# Hordeum vulgare A0A287PQY8 40S ribosomal protein SA

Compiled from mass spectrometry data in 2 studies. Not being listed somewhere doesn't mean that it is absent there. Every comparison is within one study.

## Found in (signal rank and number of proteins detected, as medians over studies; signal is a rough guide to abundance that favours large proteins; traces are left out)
- root tip	no. 160 of 3900 (1 study)
- root	no. 130 of 1900 (1 study)
- shoot	no. 160 of 1800 (1 study)